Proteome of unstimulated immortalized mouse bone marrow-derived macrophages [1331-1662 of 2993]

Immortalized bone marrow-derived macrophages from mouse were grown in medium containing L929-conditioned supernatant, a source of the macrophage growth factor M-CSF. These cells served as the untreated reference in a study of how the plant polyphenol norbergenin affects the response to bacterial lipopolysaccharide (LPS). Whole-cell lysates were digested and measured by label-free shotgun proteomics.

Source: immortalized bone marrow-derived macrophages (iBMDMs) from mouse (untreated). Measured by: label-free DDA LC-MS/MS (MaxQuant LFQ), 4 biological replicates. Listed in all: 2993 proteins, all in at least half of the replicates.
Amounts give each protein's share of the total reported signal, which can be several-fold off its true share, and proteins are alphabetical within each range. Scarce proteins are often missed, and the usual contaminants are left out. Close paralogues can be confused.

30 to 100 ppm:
Gene	Protein name
Aamp	Angio-associated migratory cell protein
Abi3	ABI gene family member 3
Abraxas2	BRISC complex subunit Abraxas 2
Acads	Short-chain specific acyl-CoA dehydrogenase, mitochondrial
Acat2	Acetyl-CoA acetyltransferase, cytosolic
Aco1	Cytoplasmic aconitate hydratase
Acot7	Cytosolic acyl coenzyme A thioester hydrolase
Acp6	Lysophosphatidic acid phosphatase type 6
Actr10	Actin-related protein 10
Acy1	Aminoacylase-1
Acyp1	Acylphosphatase-1
Adsl	Adenylosuccinate lyase
Afg3l2	Mitochondrial inner membrane m-AAA protease component AFG3L2
Ahcy	Adenosylhomocysteinase
Aldh18a1	Delta-1-pyrroline-5-carboxylate synthase
Amdhd2	N-acetylglucosamine-6-phosphate deacetylase
Ap1b1	AP-1 complex subunit beta-1
Ap1m1/Ap1m2	AP-1 complex subunit mu-1
Ap3d1	AP-3 complex subunit delta-1
Apeh	Acylamino-acid-releasing enzyme
Apobr	Apolipoprotein B receptor
Apool	MICOS complex subunit Mic27
Arap1	Arf-GAP with Rho-GAP domain, ANK repeat and PH domain-containing protein 1
Arfgap2	ADP-ribosylation factor GTPase-activating protein 2
Arglu1	Arginine and glutamate-rich protein 1
Armc1	Armadillo repeat-containing protein 1
Aspscr1	Tether containing UBX domain for GLUT4
Atad1	Outer mitochondrial transmembrane helix translocase
Atad3a	ATPase family AAA domain-containing protein 3A
Atp2b1	Plasma membrane calcium-transporting ATPase 1
Babam1	BRISC and BRCA1-A complex member 1
Bid	BH3-interacting domain death agonist
Blnk	B-cell linker protein
Bop1	Ribosome biogenesis protein BOP1
Bphl	Serine hydrolase BPHL
Bpnt1	3'(2'),5'-bisphosphate nucleotidase 1
C1qbp	Complement component 1 Q subcomponent-binding protein, mitochondrial
Capn2	Calpain-2 catalytic subunit
Carhsp1	Calcium-regulated heat stable protein 1
Cbl	E3 ubiquitin-protein ligase CBL
Cc2d1b	Coiled-coil and C2 domain-containing protein 1B
Ccdc12	Coiled-coil domain-containing protein 12
Ccdc124	Coiled-coil domain-containing protein 124
Ccdc22	Coiled-coil domain-containing protein 22
Ccdc47	PAT complex subunit CCDC47
Ccdc93	Coiled-coil domain-containing protein 93
Ccl9	C-C motif chemokine 9
Cd14	Monocyte differentiation antigen CD14
Cd48	CD48 antigen
Cdc73	Parafibromin
Cdk1	Cyclin-dependent kinase 1
Cdk18	Cyclin-dependent kinase 18
Cebpb	CCAAT/enhancer-binding protein beta
Cenpv	Centromere protein V
Cfdp1	Craniofacial development protein 1
Chchd5	Coiled-coil-helix-coiled-coil-helix domain-containing protein 5
Chd4	Chromodomain-helicase-DNA-binding protein 4
Chordc1	Cysteine and histidine-rich domain-containing protein 1
Ciapin1	Anamorsin
Clpx	ATP-dependent clpX-like chaperone, mitochondrial
Clybl	Citramalyl-CoA lyase, mitochondrial
Cmtr1	Cap-specific mRNA (nucleoside-2'-O-)-methyltransferase 1
Cnpy4	Protein canopy homolog 4
Commd3	COMM domain-containing protein 3
Commd6	COMM domain-containing protein 6
Copg1	Coatomer subunit gamma-1
Copz1	Coatomer subunit zeta-1
Cpne3	Copine-3
Creld1	Protein disulfide isomerase Creld1
Crocc	Rootletin
Cryz	Quinone oxidoreductase
Csnk2b	Casein kinase II subunit beta
Cyb5b	Cytochrome b5 type B
Cyth4	Cytohesin-4
Czib	CXXC motif containing zinc binding protein
Dars1	Aspartate--tRNA ligase, cytoplasmic
Dcaf13	DDB1- and CUL4-associated factor 13
Dctn3	Dynactin subunit 3
Dctn4	Dynactin subunit 4
Dcxr	L-xylulose reductase
Ddost	Dolichyl-diphosphooligosaccharide--protein glycosyltransferase 48 kDa subunit
Ddt	D-dopachrome decarboxylase
Ddx23	Probable ATP-dependent RNA helicase DDX23
Ddx42	ATP-dependent RNA helicase DDX42
Ddx56	Probable ATP-dependent RNA helicase DDX56
Decr1	2,4-dienoyl-CoA reductase [(3E)-enoyl-CoA-producing], mitochondrial
Dglucy	D-glutamate cyclase, mitochondrial
Dhrs1	Dehydrogenase/reductase SDR family member 1
Diaph2	Protein diaphanous homolog 2
Dkc1	H/ACA ribonucleoprotein complex subunit DKC1
Dnajc19	Mitochondrial import inner membrane translocase subunit TIM14
Dnajc2	DnaJ homolog subfamily C member 2
Dus3l	tRNA-dihydrouridine(47) synthase [NAD(P)(+)]-like
Ebna1bp2	Probable rRNA-processing protein EBP2
Ech1	Delta(3,5)-Delta(2,4)-dienoyl-CoA isomerase, mitochondrial
Eef1a2	Elongation factor 1-alpha 2
Eftud2	116 kDa U5 small nuclear ribonucleoprotein component
Eif2ak2	Interferon-induced, double-stranded RNA-activated protein kinase
Eif2s1	Eukaryotic translation initiation factor 2 subunit 1
Eif4a3	Eukaryotic initiation factor 4A-III
Emd	Emerin
Eps15	Epidermal growth factor receptor substrate 15
Exoc8	Exocyst complex component 8
Exosc8	Exosome complex component RRP43
Fam98a	Protein FAM98A
Fam98b	Protein FAM98B
Fdx2	Ferredoxin-2, mitochondrial
Flii	Protein flightless-1 homolog
Frg1	Protein FRG1
Galk2	N-acetylgalactosamine kinase
Gclc	Glutamate--cysteine ligase catalytic subunit
Gcsh	Glycine cleavage system H protein, mitochondrial
Gigyf2	GRB10-interacting GYF protein 2
Git2	ARF GTPase-activating protein GIT2
Gla	Alpha-galactosidase A
Glul	Glutamine synthetase
Gm3839	Glyceraldehyde-3-phosphate dehydrogenase
Gmip	GEM-interacting protein
Gmpr2	GMP reductase 2
Gnas	Guanine nucleotide-binding protein G(s) subunit alpha isoforms XLas
Gnl3	Guanine nucleotide-binding protein-like 3
Gpd2	Glycerol-3-phosphate dehydrogenase, mitochondrial
Gphn	Gephyrin
Gpx1	Glutathione peroxidase 1
Grcc10	Protein C10
Gtf2i	General transcription factor II-I
Hck	Tyrosine-protein kinase HCK
Hdhd2	Haloacid dehalogenase-like hydrolase domain-containing protein 2
Hectd1	E3 ubiquitin-protein ligase HECTD1
Hibch	3-hydroxyisobutyryl-CoA hydrolase, mitochondrial
Hk1	Hexokinase-1
Hk2	Hexokinase-2
Hmgn1	Non-histone chromosomal protein HMG-14
Hnrnpll	Heterogeneous nuclear ribonucleoprotein L-like
Hnrnpul1	Heterogeneous nuclear ribonucleoprotein U-like protein 1
Hsd17b11	Estradiol 17-beta-dehydrogenase 11
Hsd17b12	Very-long-chain 3-oxoacyl-CoA reductase
Hsd17b8	(3R)-3-hydroxyacyl-CoA dehydrogenase
Ifi204	Interferon-activable protein 204
Igf2	Insulin-like growth factor 2
Igf2bp2	Insulin-like growth factor 2 mRNA-binding protein 2
Igf2bp3	Insulin-like growth factor 2 mRNA-binding protein 3
Igf2r	Cation-independent mannose-6-phosphate receptor
Irak3	Interleukin-1 receptor-associated kinase 3
Itga6	Integrin alpha-6
Itpa	Inosine triphosphate pyrophosphatase
Kif1a	Kinesin-like protein KIF1A
Kpna3	Importin subunit alpha-4
Lamtor5	Ragulator complex protein LAMTOR5
Lgmn	Legumain
Lin7c	Protein lin-7 homolog C
Llph	Protein LLP homolog
Lnpep	Leucyl-cystinyl aminopeptidase
Lrrfip2	Leucine-rich repeat flightless-interacting protein 2
Lsm12	Protein LSM12
Lta4h	Leukotriene A-4 hydrolase
Luc7l3	Luc7-like protein 3
Lxn	Latexin
Lyrm4	LYR motif-containing protein 4
Macf1	Microtubule-actin cross-linking factor 1, isoforms 1/2/3/4
Map7d1	MAP7 domain-containing protein 1
Mapk1	Mitogen-activated protein kinase 1
Mapk14	Mitogen-activated protein kinase 14
Mapkapk2	MAP kinase-activated protein kinase 2
Mars1	Methionine--tRNA ligase, cytoplasmic
Mcee	Methylmalonyl-CoA epimerase, mitochondrial
Mcm6	DNA replication licensing factor MCM6
Mix23	Protein MIX23
Mob1a	MOB kinase activator 1A
Morc4	MORC family CW-type zinc finger protein 4
Morf4l2	Mortality factor 4-like protein 2
Mrpl11	Large ribosomal subunit protein uL11m
Mrpl14	Large ribosomal subunit protein uL14m
Mrpl2	Large ribosomal subunit protein uL2m
Mrpl43	Large ribosomal subunit protein mL43
Mrpl45	Large ribosomal subunit protein mL45
Mrps18b	Small ribosomal subunit protein mS40
Mrps34	Small ribosomal subunit protein mS34
Mtarc2	Mitochondrial amidoxime reducing component 2
Mthfd2	Bifunctional methylenetetrahydrofolate dehydrogenase/cyclohydrolase, mitochondrial
Mtss1	Protein MTSS 1
Myef2	Myelin expression factor 2
Myl3/Myl1	Myosin light chain 3
Myo1c	Unconventional myosin-Ic
Nagpa	N-acetylglucosamine-1-phosphodiester alpha-N-acetylglucosaminidase
Ndufa10	NADH dehydrogenase [ubiquinone] 1 alpha subcomplex subunit 10, mitochondrial
Ndufa7	NADH dehydrogenase [ubiquinone] 1 alpha subcomplex subunit 7
Ndufb7	NADH dehydrogenase [ubiquinone] 1 beta subcomplex subunit 7
Ndufs8	NADH dehydrogenase [ubiquinone] iron-sulfur protein 8, mitochondrial
Neu1	Sialidase-1
Nisch	Nischarin
Nob1	RNA-binding protein NOB1
Nol7	U3 small nucleolar RNA-associated protein NOL7
Nop2	28S rRNA (cytosine-C(5))-methyltransferase
Npc1	NPC intracellular cholesterol transporter 1
Npepps	Puromycin-sensitive aminopeptidase
Ntpcr	Cancer-related nucleoside-triphosphatase homolog
Nubp1	Cytosolic Fe-S cluster assembly factor NUBP1
Nucb2	Nucleobindin-2
Nup98	Nuclear pore complex protein Nup98-Nup96
Oat	Ornithine aminotransferase, mitochondrial
Osbpl8	Oxysterol-binding protein-related protein 8
Osbpl9	Oxysterol-binding protein-related protein 9
Otub1	Ubiquitin thioesterase OTUB1
Pacsin2	Protein kinase C and casein kinase substrate in neurons protein 2
Pdcd10	Programmed cell death protein 10
Pdcl3	Phosducin-like protein 3
Pes1	Pescadillo homolog
Pfdn4	Prefoldin subunit 4
Pgrmc1	Membrane-associated progesterone receptor component 1
Pgrmc2	Membrane-associated progesterone receptor component 2
Phf11	PHD finger protein 11
Pitpnb	Phosphatidylinositol transfer protein beta isoform
Plekha2	Pleckstrin homology domain-containing family A member 2
Pnn	Pinin
Pno1	RNA-binding protein PNO1
Por	NADPH--cytochrome P450 reductase
Ppil1	Peptidyl-prolyl cis-trans isomerase-like 1
Ppp1ca	Serine/threonine-protein phosphatase PP1-alpha catalytic subunit
Prorsd1	Prolyl-tRNA synthetase associated domain-containing protein 1
Prpf3	U4/U6 small nuclear ribonucleoprotein Prp3
Prpf6	Pre-mRNA-processing factor 6
Prps2	Ribose-phosphate pyrophosphokinase 2
Prrc2a	Protein PRRC2A
Psma3	Proteasome subunit alpha type-3
Psmb1	Proteasome subunit beta type-1
Pstpip1	Proline-serine-threonine phosphatase-interacting protein 1
Ptbp3	Polypyrimidine tract-binding protein 3
Ptgr1	Prostaglandin reductase 1
Ptk2b	Protein-tyrosine kinase 2-beta
Rab1b	Ras-related protein Rab-1B
Rabac1	Prenylated Rab acceptor protein 1
Ralb	Ras-related protein Ral-B
Ranbp10	Ran-binding protein 10
Rap2b	Ras-related protein Rap-2b
Rbm17	Splicing factor 45
Rbm42	RNA-binding protein 42
Rbpj	Recombining binding protein suppressor of hairless
Rcn2	Reticulocalbin-2
Renbp	N-acylglucosamine 2-epimerase
Rftn1	Raftlin
Rhoc	Rho-related GTP-binding protein RhoC
Rnaseh2a	Ribonuclease H2 subunit A
Rnmt	mRNA cap guanine-N(7) methyltransferase
Rnps1	RNA-binding protein with serine-rich domain 1
Rpap3	RNA polymerase II-associated protein 3
Rpf2	Ribosome production factor 2 homolog
Rprd1b	Regulation of nuclear pre-mRNA domain-containing protein 1B
Rpusd2	Pseudouridylate synthase RPUSD2
Rrp7a	Ribosomal RNA-processing protein 7 homolog A
Sart1	U4/U6.U5 tri-snRNP-associated protein 1
Sash3	SAM and SH3 domain-containing protein 3
Sec16a	Protein transport protein Sec16A
Sec22b	Vesicle-trafficking protein SEC22b
Sec23ip	SEC23-interacting protein
Sec24c	SEC24 homolog C, COPII coat complex component
Selenbp2/Selenbp1	Selenium-binding protein 2
Selenof	Selenoprotein F
Sephs1	Selenide, water dikinase 1
Sf3b1	Splicing factor 3B subunit 1
Sfr1	Swi5-dependent recombination DNA repair protein 1 homolog
Sfxn1	Sideroflexin-1
Sh3kbp1	SH3 domain-containing kinase-binding protein 1
Slc25a3	Solute carrier family 25 member 3
Sltm	SAFB-like transcription modulator
Smap1	Stromal membrane-associated protein 1
Smarcc1	SWI/SNF complex subunit SMARCC1
Smc1a	Structural maintenance of chromosomes protein 1A
Smc4	Structural maintenance of chromosomes protein 4
Smpdl3a	Cyclic GMP-AMP phosphodiesterase SMPDL3A
Smu1	WD40 repeat-containing protein SMU1
Snrnp40	U5 small nuclear ribonucleoprotein 40 kDa protein
Snrpa	U1 small nuclear ribonucleoprotein A
Snx9	Sorting nexin-9
Son	Protein SON
Sp110	Sp110 nuclear body protein
Spp1	Osteopontin
Sptbn1	Spectrin beta chain, non-erythrocytic 1
Srgap2	SLIT-ROBO Rho GTPase-activating protein 2
Srp19	Signal recognition particle 19 kDa protein
Srp68	Signal recognition particle subunit SRP68
Srp72	Signal recognition particle subunit SRP72
Srsf11	Serine and arginine-rich splicing factor 11
Srsf9	Serine/arginine-rich splicing factor 9
Srxn1	Sulfiredoxin-1
Stap1	Signal-transducing adaptor protein 1
Stk4	Serine/threonine-protein kinase 4
Stoml2	Stomatin-like protein 2, mitochondrial
Stxbp3	Syntaxin-binding protein 3
Surf6	Surfeit locus protein 6
Syap1	Synapse-associated protein 1
Taf10	Transcription initiation factor TFIID subunit 10
Tecr	Very-long-chain enoyl-CoA reductase
Tgm2	Protein-glutamine gamma-glutamyltransferase 2
Thyn1	Thymocyte nuclear protein 1
Tial1	Nucleolysin TIAR
Timm10b	Mitochondrial import inner membrane translocase subunit Tim10 B
Timm8b	Mitochondrial import inner membrane translocase subunit Tim8 B
Tns3	Tensin-3
Tom1	Target of Myb1 membrane trafficking protein
Tomm22	Mitochondrial import receptor subunit TOM22 homolog
Tomm6	Mitochondrial import receptor subunit TOM6 homolog
Trap1	Heat shock protein 75 kDa, mitochondrial
Trex1	Three-prime repair exonuclease 1
Triap1	TP53-regulated inhibitor of apoptosis 1
Tuba1c	Tubulin alpha-1C chain
Txn2	Thioredoxin, mitochondrial
Txnrd2	Thioredoxin reductase 2, mitochondrial
Uba2	SUMO-activating enzyme subunit 2
Ube2c	Ubiquitin-conjugating enzyme E2 C
Ube2k	Ubiquitin-conjugating enzyme E2 K
Ube2l6	Ubiquitin/ISG15-conjugating enzyme E2 L6
Ubqln4	Ubiquilin-4
Ubtf	Nucleolar transcription factor 1
Ubxn6	UBX domain-containing protein 6
Uchl3/Uchl4	Ubiquitin carboxyl-terminal hydrolase isozyme L3
Uggt1	UDP-glucose:glycoprotein glucosyltransferase 1
Unc119	Protein unc-119 homolog A
Uso1	General vesicular transport factor p115
Utp20	Small subunit processome component 20 homolog
Vamp8	Vesicle-associated membrane protein 8
Vav1	Proto-oncogene vav
Vps13c	Intermembrane lipid transfer protein VPS13C
Vti1b	Vesicle transport through interaction with t-SNAREs homolog 1B
Was	Actin nucleation-promoting factor WAS
Wdr46	WD repeat-containing protein 46
Wdr5	WD repeat-containing protein 5
Xpnpep1	Xaa-Pro aminopeptidase 1
Zc3h15	Zinc finger CCCH domain-containing protein 15
Znf207	BUB3-interacting and GLEBS motif-containing protein ZNF207
Znfx1	NFX1-type zinc finger-containing protein 1
Zranb2	Zinc finger Ran-binding domain-containing protein 2